== OPG064 – Protein OPG064 in Vaccinia virus [P21604] ==

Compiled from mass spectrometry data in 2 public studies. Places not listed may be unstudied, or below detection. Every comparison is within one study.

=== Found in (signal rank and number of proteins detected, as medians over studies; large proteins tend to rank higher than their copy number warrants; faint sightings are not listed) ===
• HFFF-TERT fibroblasts (Homo sapiens with Vaccinia virus)	rank 910 of 7200 (1 study)

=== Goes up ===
• vaccinia virus 4 h vs 18 h mock [human HFFF-TERT fibroblasts]: 3× (n=3)
• vaccinia virus 6 h vs 18 h mock [human HFFF-TERT fibroblasts]: 5.8× (n=3)
• vaccinia virus 8 h vs 18 h mock [human HFFF-TERT fibroblasts]: 10× (n=3)
• vaccinia virus 12 h vs 18 h mock [human HFFF-TERT fibroblasts]: 20× (n=3); this study has 2 more such comparisons
• vvDD-IL15 vaccinia virus infection vs mock [human PANC-1 pancreatic carcinoma cells]: 4.8× (n=4)
• vvDD-IL2 vaccinia virus infection vs mock [human PANC-1 pancreatic carcinoma cells]: 4.5× (n=4)

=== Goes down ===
• MG132 (from 2 h after infection) vs no MG132, in vaccinia virus infection at 12 h [human HFFF-TERT fibroblasts]: 2.1× (n=3)